Title: Mus musculus Pip4k2a (Phosphatidylinositol 5-phosphate 4-kinase type-2 alpha)

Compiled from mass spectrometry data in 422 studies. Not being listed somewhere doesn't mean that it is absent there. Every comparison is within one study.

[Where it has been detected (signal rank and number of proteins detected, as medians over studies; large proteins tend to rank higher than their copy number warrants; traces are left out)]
midbrain  #380 of 5100 (1 study)
microglia  #460 of 6100 (8 studies, middle half 400 to 620)
dorsal root ganglion macrophages  #260 of 1900 (1 study)
peritoneal mast cells  #610 of 4700 (1 study)
marginal zone B cells  #640 of 4900 (1 study)
splenic marginal zone B cells  #650 of 4900 (1 study)
inhibitory forebrain neurons  #570 of 3800 (1 study)
glomeruli  #990 of 9700 (1 study)
splenic red pulp macrophages  #840 of 6400 (1 study)
spinal cord  #620 of 3300 (6 studies, 410 to 2000)
ventral tegmental area  #630 of 3200 (1 study)
kidney glomerulus  #1000 of 8800 (1 study)
mesangial cells  #660 of 3500 (1 study)
peripheral nerve  #630 of 2900 (1 study)
spinal cord macrophages  #1100 of 8400 (1 study)
dorsal root ganglion  #1000 of 7900 (3 studies, 890 to 2100)
cultured microglia  #990 of 7000 (1 study)
adipose tissue  #1100 of 6500 (1 study)
glomerular endothelial cells  #840 of 4000 (1 study)
corpus callosum  #950 of 5100 (2 studies, 760 to 1100)
frontal cortex  #1000 of 5400 (2 studies, 760 to 1300)
Hoxb8-derived macrophages  #1100 of 5100 (2 studies, 940 to 1200)
glomerulus  #1100 of 5100 (4 studies, 740 to 1700)
T-cell blasts  #960 of 4100 (1 study)
hypothalamus  #940 of 3900 (7 studies, 490 to 1700)
quadriceps muscle  #840 of 3100 (1 study)
cerebellum  #1100 of 5500 (9 studies, middle half 900 to 1700)
macrophages  #1100 of 5500 (2 studies, 600 to 1700)
striatum  #1100 of 4900 (10 studies, middle half 700 to 1400)
blood basophils  #940 of 3700 (1 study)
liver endothelial cells  #1000 of 4100 (1 study)
thalamus  #1500 of 8800 (1 study)
naive CD4+ T cells  #930 of 3500 (4 studies, 830 to 1100)
spleen  #1300 of 6300 (12 studies, middle half 880 to 1600)
RAW264.7 cells  #1100 of 4900 (5 studies, 880 to 2100)
thymus  #1400 of 7800 (3 studies, 950 to 1500)
blood myeloid cells  #1200 of 6000 (1 study)
mast cells  #1300 of 6600 (1 study)
reticulocytes  #730 of 2000 (1 study)
peritoneal exudate cells  #1100 of 4700 (1 study)
dentate gyrus  #1000 of 3800 (2 studies, 550 to 1500)
astrocytes  #1300 of 6200 (1 study)
J774A.1 cells  #1300 of 5900 (1 study)
sciatic nerve  #1100 of 4500 (5 studies, 890 to 1700)
Purkinje cells  #880 of 2600 (1 study)
forebrain excitatory neurons  #1200 of 4700 (1 study)
BMA3.1A7 cells  #1300 of 5500 (1 study)
CD4+ T cells  #1400 of 6600 (8 studies, middle half 890 to 2100)
forebrain  #1200 of 4700 (2 studies, 910 to 1500)
bone marrow  #1400 of 6200 (3 studies, 1200 to 2700)
spleen T cells  #1100 of 3300 (1 study)
podocytes  #1400 of 5500 (2 studies, 740 to 2000)
cerebral cortex  #1300 of 5000 (13 studies, middle half 1100 to 1600)
brain  #1300 of 4400 (44 studies, middle half 950 to 1700)
brainstem  #1400 of 5000 (2 studies, 680 to 2000)
nucleus accumbens  #840 of 1900 (3 studies, 620 to 960)
Hoxb8 progenitor cells  #1400 of 4800 (1 study)
T cells  #1400 of 5100 (4 studies, 910 to 2300)
Hoxb8-derived neutrophils  #1300 of 3900 (1 study)
hematopoietic progenitor cells  #1600 of 6600 (1 study)
hippocampus  #1300 of 4300 (41 studies, middle half 1000 to 1600)
olfactory bulb  #1300 of 3600 (3 studies, 340 to 1300)
naive CD8+ T cells  #1500 of 4700 (2 studies, 1100 to 1800)
prefrontal cortex  #1600 of 5600 (4 studies, 1300 to 2700)
MutuDC cells  #1700 of 6400 (1 study)
bone marrow-derived macrophages  #1600 of 5100 (11 studies, middle half 1200 to 1900)
immortalized bone marrow-derived macrophages  #1500 of 4400 (5 studies, 780 to 3400)
IMG microglial cells  #2000 of 7700 (2 studies, 1500 to 2500)
motor cortex  #1000 of 2100 (1 study)
liver sinusoidal endothelial cells  #1800 of 6500 (1 study)
neuroblastoma tumor  #2100 of 8200 (2 studies, 2100 to 2200)
thoracic aorta  #2100 of 7900 (1 study)
gonadal white adipocytes  #2100 of 7600 (1 study)
visceral adipose tissue  #2300 of 8700 (1 study)
cortical GFP-negative cells  #1500 of 3900 (2 studies, 1300 to 1700)
natural killer cells  #1600 of 4600 (2 studies, 1200 to 2100)
cortex  #1400 of 3400 (4 studies, 600 to 1700)
splenic CD4+ T cells  #1000 of 1700 (1 study)
immortalized macrophages  #1500 of 3400 (2 studies, 690 to 2200)
AML cells  #1900 of 5600 (1 study)
granulosa cells  #1500 of 3200 (1 study)
B cells  #2000 of 6000 (3 studies, 930 to 2800)
gonadal adipose tissue  #2100 of 6400 (1 study)
aorta  #1700 of 4400 (3 studies, 1700 to 2200)
large intestine  #2300 of 7300 (1 study)
leukemia stem cells  #2100 of 6100 (2 studies, 1800 to 2300)
hippocampal CA pyramidal cell layer  #1600 of 3800 (1 study)
full-grown oocytes  #1700 of 4200 (1 study)
brain endothelial cells  #1800 of 4300 (5 studies, 1300 to 2300)
late 2-cell embryo  #2000 of 5200 (2 studies, 1800 to 2100)
lung neutrophils  #1700 of 4000 (2 studies, 1400 to 2000)
bone marrow-derived macrophages (Mus musculus with Mycobacterium avium)  #1300 of 2100 (1 study)
cortical thymic epithelial cells  #1500 of 2900 (1 study)
peritoneal macrophages  #2200 of 6800 (1 study)
alveolar macrophages  #1700 of 4000 (1 study)
intestinal crypts  #1800 of 4100 (1 study)
bone marrow-derived dendritic cells  #1500 of 2900 (2 studies, 1400 to 1600)
synovial fluid cells  #1600 of 3100 (1 study)
lens fiber cells  #1300 of 2300 (1 study)
bone marrow-derived dendritic cells (Mus musculus with Murine coronavirus)  #1400 of 2600 (1 study)
lung  #2200 of 6000 (16 studies, middle half 1900 to 3700)
spleen B cells  #2200 of 5900 (2 studies, 2100 to 2400)
late 1-cell embryo  #2100 of 5200 (2 studies)
activated B cells  #2600 of 7800 (2 studies, 1900 to 3300)
fetal liver HSPCs  #1800 of 3800 (1 study)
mini-oocytes  #2300 of 6000 (1 study)
bone marrow neutrophils  #1900 of 4000 (3 studies, 1500 to 2500)
medial prefrontal cortex  #1500 of 2400 (1 study)
cultured hippocampal neurons  #2000 of 4400 (1 study)
liver-recruited macrophages  #2100 of 4600 (1 study)
cytotoxic T cells  #2500 of 6600 (5 studies, 2400 to 3600)
kidney (Mus musculus with Mouse kidney parvovirus)  #1400 of 2100 (1 study)
activated CD4+ T cells  #2100 of 4600 (2 studies, 1800 to 2500)
activated splenocytes  #2200 of 5000 (1 study)
Th2 cells  #2700 of 7200 (2 studies, 2300 to 3000)
oocytes and preimplantation embryos  #1600 of 2600 (1 study)
brown adipose tissue  #2500 of 6300 (2 studies, 1900 to 3100)
neural retina  #2500 of 6200 (2 studies, 2400 to 2600)
circle of Willis  #2000 of 4000 (1 study)
preosteoclasts  #2400 of 5600 (1 study)
CD8+ T cells  #2700 of 6700 (12 studies, middle half 1900 to 3200)
oocytes  #2000 of 3700 (3 studies, 1600 to 2300)
subcutaneous adipose tissue  #2600 of 6200 (2 studies, 2500 to 2800)
subcutaneous white adipose tissue  #2600 of 5900 (2 studies, 1700 to 3400)
colon  #3000 of 8200 (4 studies, 1500 to 4500)
spinal cord stem cell cultures  #3000 of 7700 (1 study)
tenocytes  #2700 of 6200 (1 study)
blood progenitor cells  #3100 of 8300 (1 study)
hippocampal graft (Homo sapiens with Mus musculus)  #3000 of 7600 (1 study)
dentate gyrus granule cell layer  #2100 of 3700 (1 study)
lymph node T cells  #3000 of 7000 (1 study)
MII oocytes  #2600 of 5200 (2 studies, 2300 to 2900)
stomach  #3200 of 7700 (3 studies, 1800 to 4100)
cortical astrocytes  #3000 of 6500 (1 study)
bone marrow monocytes  #2400 of 4100 (1 study)
spermatogonia  #2900 of 5900 (2 studies, 1600 to 4200)
calvaria  #2600 of 4600 (1 study)
bone marrow inflammatory monocytes  #3100 of 6700 (1 study)
C2C12 cells  #3200 of 7200 (1 study)
primary neurons  #3700 of 9200 (1 study)
BV-2 cells  #3100 of 6200 (3 studies, 1300 to 3700)
retina  #2900 of 5400 (6 studies, 2700 to 4100)
epididymal white adipose tissue  #2700 of 4800 (3 studies, 1100 to 3300)
mixed forebrain culture  #2300 of 3300 (1 study)
kidney  #3200 of 6800 (9 studies, middle half 2500 to 3700)
small intestine  #3100 of 6000 (2 studies, 1700 to 4500)
kidney tubules  #3100 of 6100 (2 studies, 3000 to 3200)
Ba/F3 cells  #2900 of 5300 (2 studies, 2800 to 3100)
cortical neurons  #3200 of 6000 (5 studies, 1800 to 3700)
hippocampal neurons  #3800 of 8000 (1 study)
forearm bone  #3400 of 6400 (1 study)
heart left ventricle  #3100 of 5100 (2 studies, 2900 to 3300)
liver  #3500 of 6400 (23 studies, middle half 2400 to 4400)
pancreatic epithelial cells  #3200 of 5400 (1 study)
MEF cells  #3100 of 5100 (1 study)
γδT17 cells  #3500 of 6100 (1 study)
heart  #3100 of 4800 (5 studies, 2200 to 4200)
ovary  #3500 of 5900 (1 study)
NIH-3T3 cells  #3900 of 6800 (1 study)
N9 microglia  #3800 of 6300 (1 study)
fibroblasts  #4200 of 7900 (1 study)
pelvis  #3800 of 6100 (1 study)
mIMCD3 cells  #3600 of 5400 (1 study)
embryo head  #4300 of 7400 (1 study)
embryonic stem cells  #4000 of 6500 (2 studies, 3400 to 4700)
femur  #4000 of 6200 (1 study)
cardiomyocytes  #3800 of 5500 (1 study)
lung tumor  #3800 of 5500 (1 study)
small cell lung cancer cells  #4000 of 5700 (1 study)
jejunum  #4600 of 7600 (2 studies, 3200 to 6000)
ileum  #4100 of 6100 (1 study)
embryonic fibroblasts  #4800 of 8300 (4 studies, 4400 to 6000)
skeletal muscle  #4400 of 6500 (3 studies, 1600 to 4400)
testis  #5100 of 8900 (2 studies, 4400 to 5800)
NSC-34 cells  #4400 of 6300 (1 study)
pancreatic cancer cells  #4900 of 7100 (1 study)
intestine  #5200 of 7600 (3 studies, 2700 to 5300)
pancreas  #5500 of 7900 (1 study)

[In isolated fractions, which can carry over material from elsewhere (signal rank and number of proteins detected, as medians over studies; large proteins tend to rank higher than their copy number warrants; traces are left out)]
blood plasma, extracellular vesicles  #120 of 1500 (1 study)
brain, myelin  #260 of 1000 (1 study)
brain, extracellular vesicles  #500 of 3700 (1 study)
brain and spinal cord, myelin  #550 of 4400 (1 study)
striatum, synaptosomes  #840 of 7800 (1 study)
hippocampus, cytosol  #940 of 7800 (1 study)
cerebral cortex, cytosol  #990 of 8200 (1 study)
spinal cord, insoluble fraction  #680 of 3800 (1 study)
cerebral cortex, synaptosomes  #1000 of 8100 (1 study)
bone marrow, cytoplasm  #1100 of 7300 (1 study)
brain, membranes  #960 of 4600 (1 study)
brain, synaptic vesicles  #790 of 3100 (1 study)
bone marrow neutrophils, neutrophil extracellular traps  #970 of 4600 (1 study)
T-cell blasts, T-cell immunological synaptosomes  #860 of 3300 (1 study)
bone marrow, membranes  #1400 of 8500 (1 study)
brain endothelial cells, extracellular vesicles  #1100 of 4900 (1 study)
brain, mitochondria  #900 of 3100 (1 study)
hippocampus, synaptosomes  #1200 of 5000 (3 studies, 670 to 1400)
brain microvessels, microvascular fragments  #1600 of 9100 (1 study)
cerebral cortex, synaptoneurosomes  #2500 of 8600 (1 study)

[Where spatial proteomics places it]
cytoplasm  liver

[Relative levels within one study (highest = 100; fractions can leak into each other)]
mesangial cells 100, glomerular endothelial cells 71, podocytes 15
brain 100, kidney 31, liver 28
thymus 100, spleen 86, lung 29
late 2-cell embryo 100, late 1-cell embryo 96, 4-cell embryo 90, MII oocytes 86, down to blastocyst 44
microglia 100, cultured microglia 34, BV-2 cells 4
brain 100, kidney 22, liver 22
brain 100, spleen 59, bone marrow 26, lung 23, down to heart 11
dorsal spinal cord 100, sciatic nerve 67, dorsal root ganglion 50, paw skin 8

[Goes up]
mouse Ba/F3 cells expressing FLT3-ITD with the insertion in the juxtamembrane domain; quizartinib (24 h) vs untreated: 1.5x (n=4)
brain of C57BL/6J mice; 4 weeks vs 1 week of age: 3.1x (n=9)
interscapular brown adipose tissue of mice; high-fat diet vs normal chow diet: 1.4x (n=4)
epididymal visceral white adipose tissue of mice; 8 weeks high-fat diet vs 8 weeks regular chow: 4x (n=5)
epididymal visceral white adipose tissue of mice; 4 weeks high-fat diet then 4 weeks chow vs 8 weeks regular chow: 3.4x (n=5)
kidney of mice with hepatocyte-specific Uox deletion and control mice; liver-specific Uox knockout vs control: 1.5x (n=6)
leukemia stem cell-enriched GFP+Kit+ bone marrow cells from mice transplanted with LSK cells transduced with an oncogene; AML1-ETO-driven vs MLL-AF9-driven leukemia: 2.5x (n=4)
liver of adult male mice; fast food-mimicking diet vs low-fat diet, both at 22 °C for 24 weeks: 1.5x (n=6)
cultured primary mouse mast cells; IgE and IL-4 vs untreated: 1.8x (n=4)
neocortex lysate of CD-1 mice; E15.5 vs E14: 2.5x (n=3)
neocortex lysate of CD-1 mice; P0 vs E17: 2x (n=3)
pancreas of mice; cerulein-induced acute pancreatitis vs sham: 1.8x (n=6)
right ventricle of mice; Pkp2 conditional knockout vs control: 1.8x (n=5)
back skin of adult mice; imiquimod with vehicle gel vs vehicle gel only: 1.6x (n=6)
spleen of C57BL/6J mice; 4 weeks vs 1 week of age: 2.3x (n=10)
visceral white adipose tissue of adult male C57BL/6 mice; high-fat diet vs control diet: 2.4x (n=6)

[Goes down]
secreted proteins in concentrated culture supernatant of mouse 9091 pancreatic cancer cells; trametinib plus nintedanib (3 days) vs untreated: quantified only in 9091 control (n=3)
secreted proteins in concentrated culture supernatant of mouse 9091 pancreatic cancer cells; trametinib plus nintedanib (7 days) vs untreated: quantified only in 9091 control (n=3)
primary B cells from mouse lymph nodes, activated in culture; LPS + IL-4 stimulation vs naive: 2.6x (n=3)
primary B cells from mouse lymph nodes; activated vs naive: 1.8x (n=3)
CD19+ B cells sorted from lymph nodes of adult C57BL/6 mice; LPS and IL-4 (24 h) vs naive: 1.7x (n=3)
B cells purified from lymph nodes of adult C57BL/6 mice; anti-CD40 + IL-4 (40 h) vs naive: 2.9x (n=3)
B cells purified from lymph nodes of adult C57BL/6 mice; anti-IgM (40 h) vs naive: 2.2x (n=3)
B cells purified from lymph nodes of adult C57BL/6 mice; anti-IgM + anti-CD40 (40 h) vs naive: 2.8x (n=3)
B cells purified from lymph nodes of adult C57BL/6 mice; anti-IgM + anti-CD40 + IL-4 (40 h) vs naive: 4.8x (n=3)
B cells purified from lymph nodes of adult C57BL/6 mice; anti-IgM + IL-4 (40 h) vs naive: 4.3x (n=3)
primary CD4+ T cells from mice transduced with an empty vector; CD3/CD28 activation for 24 h vs non-stimulated, empty vector: 1.5x (n=4)
primary CD4+ T cells from mice transduced with an empty vector; CD3/CD28 activation for 48 h vs non-stimulated, empty vector: 2.2x (n=4)
CD8+ T cells from wild-type mice; CD3/CD28 stimulation for 48 h vs not stimulated, Foxk1 knockout: 2.7x (n=4)
immortalized bone-marrow-derived macrophages from mice; Pam3CSK4 (100 ng/mL, 6 h) vs untreated: 1.6x (n=3)
immortalized bone-marrow-derived macrophages from mice; transfected Kdo2-lipid A (1 ng/mL, 24 h) vs untreated: 1.5x (n=3)
immortalized bone-marrow-derived macrophages from mice; Pam3CSK4 priming then transfected Kdo2-lipid A vs untreated: 1.6x (n=3)
immortalized mouse macrophages (wild type); LPS (24 h) vs untreated: 1.6x (n=3)
immortalized mouse macrophages with CRISPR MARCKS knockout; LPS (24 h) vs untreated, in MARCKS knockout cells: 1.9x (n=3)
inguinal white adipose tissue of adult male C57BL/6J mice; high-fat diet-induced obesity vs chow-fed control: 2.3x (n=5)
intestinal epithelial cells isolated from the colon of mice; wild-type Citrobacter rodentium infection vs uninfected: 2.1x (n=2)
liver of female Lal-/- (lysosomal acid lipase-deficient) mice; lanifibranor (30 mg/kg, 21 days) vs vehicle: 1.6x (n=4)
matrix vesicles isolated from extracellular matrix of MC3T3-E1 mouse osteoblast cultures; day 21 vs day 7 of osteogenic differentiation: 1.4x (n=3)
CD11b-positive microglia isolated from cerebrum of mice; APP NL-G-F knock-in vs wild type, 6 months old: 1.5x (n=3)
CD11b-positive microglia isolated from cerebrum of mice; APP NL-G-F knock-in vs wild type, 12 months old: 3.2x (n=3)
oocyte-like cells (mini-oocytes) induced in culture from mouse embryonic stem cells vs fully grown oocytes collected from ovaries of mice; 8F mini-oocytes (day 21) vs in vivo fully grown oocytes: 1.8x (n=3)
naive CD4+ T cells purified from spleens of mice; 24 h activation with anti-CD3/CD28 vs resting, young mice: 2x (n=3)
sciatic nerve of 4-week-old female mice; spared nerve injury vs sham surgery, 14 days after: 1.5x (n=5)
sciatic nerve of 4-week-old male mice; spared nerve injury vs sham surgery, 14 days after: 1.6x (n=6)
flow-sorted splenic CD4+ T cells from Plasmodium chabaudi-infected mice at day 6 of infection; activated (CD11a-positive) vs control (CD11a-negative) CD4+ T cells, in wild-type mice: 1.9x (n=3)
flow-sorted splenic CD4+ T cells from Plasmodium chabaudi-infected mice at day 6 of infection; activated (CD11a-positive) vs control (CD11a-negative) CD4+ T cells, in P2rx7 knockout mice: 2.5x (n=3)

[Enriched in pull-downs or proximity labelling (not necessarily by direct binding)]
anti-FLAG pull-downs from mouse C2C12 myotubes expressing FLAG-C18ORF25 vs anti-FLAG pull-downs from mouse C2C12 myotubes expressing FLAG-GFP; FLAG-C18ORF25 pull-down vs FLAG-GFP alone, basal state: 3.4x (n=4)
streptavidin pull-downs from cortex of adult mice; Camk2a-TurboID neuron pull-down vs no-TurboID control pull-down: 2.7x (n=3)
sciatic nerve axoplasm of mice, pulled down with biotinylated RNA; B2 SINE 5' fragment RNA pull-down vs biotin-only pull-down: 4.4x (n=3)
sciatic nerve axoplasm of mice, pulled down with biotinylated RNA; B2 SINE 3' fragment RNA pull-down vs biotin-only pull-down: 2.3x (n=3)

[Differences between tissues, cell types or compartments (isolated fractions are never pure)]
Mus musculus bone marrow monocytes; CD11b-high vs CD11b-low precursors, both from control mice: 1.5x higher (n=4)
Mus musculus; cerebellum vs frontal cortex: 1.6x lower (n=8)
Mus musculus; GFP-positive interneurons vs GFP-negative cells, both from sham mice: quantified only in Sham GFP- (n=6)
Mus musculus; GFP-positive interneurons vs GFP-negative cells, both sham: 2.8x lower (n=6)
Mus musculus; cTECs vs mTECs: 1.3x higher (n=3)
Mus musculus; dorsal spinal cord vs dorsal root ganglia: 1.9x higher (n=6)
Mus musculus; kidney vs brain: 3.2x lower (n=2)
Mus musculus; kidney vs brain: 4.5x lower (n=2)
Mus musculus nuclear extract; kidney vs liver, ZT4: 1.5x lower (n=3)
Mus musculus; liver vs brain: 3.5x lower (n=2)
Mus musculus; liver vs brain: 4.6x lower (n=2)
Mus musculus; lung vs kidney: quantified only in lung (n=3)
Mus musculus nuclear extract; lung vs liver, ZT7: 1.9x higher (n=3)
Mus musculus; sorted mast cells vs total peritoneal exudate cells: 2.2x higher (n=6)
Mus musculus; podocytes vs endothelial cells: 4.9x lower (n=5)

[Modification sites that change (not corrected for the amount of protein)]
Y93 phosphotyrosine (O70172): mouse NMuMG mammary epithelial cells stably expressing the indicated construct; Fgfr2 lacking exon 18 vs full-length Fgfr2: quantified only in Fgfr2-dE18 (n=3)